== Arabidopsis thaliana ABCI6 ABC transporter I family member 6, chloroplastic ==

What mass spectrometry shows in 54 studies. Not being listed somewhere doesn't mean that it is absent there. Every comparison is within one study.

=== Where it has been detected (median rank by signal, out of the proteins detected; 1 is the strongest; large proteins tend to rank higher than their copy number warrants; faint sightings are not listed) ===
  whole plant [#1100 of 4600 (5 studies, 500 to 1700)]
  seedling [#1000 of 4000 (19 studies, middle half 980 to 1300)]
  shoot [#1300 of 4100 (6 studies, 360 to 2700)]
  leaf [#1100 of 2800 (11 studies, middle half 930 to 1500)]
  cultured cells [#1400 of 3500 (3 studies, 1100 to 2900)]
  cell suspension culture [#1700 of 4800 (1 study)]
  seedling (Arabidopsis thaliana with Actinacidiphila cocklensis) [#1200 of 2400 (1 study)]
  rosette [#1600 of 3800 (3 studies, 800 to 2000)]
  seedling (Arabidopsis thaliana with Actinacidiphila bryophytorum) [#1400 of 2400 (1 study)]
  root [#2400 of 7100 (4 studies, 1500 to 4000)]
  leaf epidermis (Arabidopsis thaliana with Fusarium graminearum) [#1900 of 3600 (1 study)]
  mature pollen [#2200 of 3700 (1 study)]
  seed [#3200 of 7800 (1 study)]

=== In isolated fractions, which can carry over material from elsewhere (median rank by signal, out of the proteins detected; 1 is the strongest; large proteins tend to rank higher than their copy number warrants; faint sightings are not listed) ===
  cell suspension culture, soluble fraction [#720 of 6000 (1 study)]
  seed, monosomes [#1600 of 6300 (1 study)]

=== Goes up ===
  72 h vs 48 h after imbibition, in seeds of Arabidopsis thaliana Col-0: 5.9× (n=3)
  clpc1 mutant vs wild type, in seedlings of Arabidopsis thaliana Col-0: 1.7× (n=3)
  24 h white light vs 0 h (etiolated), in whole seedlings of Arabidopsis thaliana Col-0 grown 3 days in the dark: 2× (n=3)
  48 h white light vs 0 h (etiolated), in whole seedlings of Arabidopsis thaliana Col-0 grown 3 days in the dark: 2.9× (n=3)
  72 h white light vs 0 h (etiolated), in whole seedlings of Arabidopsis thaliana Col-0 grown 3 days in the dark: 2.6× (n=3)
  96 h white light vs 0 h (etiolated), in whole seedlings of Arabidopsis thaliana Col-0 grown 3 days in the dark: 2.6× (n=3)

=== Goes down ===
  iron deficiency vs control, in rosette leaves of hydroponically grown Arabidopsis thaliana Col-0 plants: 3.4× (n=4)
  simultaneous copper and iron deficiency vs control, in rosette leaves of hydroponically grown Arabidopsis thaliana Col-0 plants: 3.1× (n=4)
  Cvi-0 vs Col-0, imbibed seeds, monosomal fraction, in seeds of Arabidopsis thaliana accession Cvi-0 vs seeds of Arabidopsis thaliana accession Col-0: 2.1× (n=3)
  nitrogen starvation vs control with nitrogen, in Arabidopsis thaliana Col-0 plants: 2.1× (n=4)
  carbon starvation vs control with carbon, in atg5 knockout, in Arabidopsis thaliana plants: 2.6× (n=4)
  nitrogen starvation vs control with nitrogen, in atg5 knockout, in Arabidopsis thaliana plants: 2.7× (n=4)
  carbon starvation vs control with carbon, in atg7 knockout, in Arabidopsis thaliana plants: 2.4× (n=4); this study has 3 more such comparisons

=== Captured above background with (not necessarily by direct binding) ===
  SWP73A-YFP pull-down vs YFP-only control, in anti-GFP pull-downs from three-week-old Arabidopsis thaliana plants: 2.3× (n=6)
  SWP73B-YFP pull-down vs YFP-only control, in anti-GFP pull-downs from three-week-old Arabidopsis thaliana plants: 2.6× (n=6)
  SWI3D-YFP pull-down vs YFP-only control, in anti-GFP pull-downs from three-week-old Arabidopsis thaliana plants: 2.8× (n=3)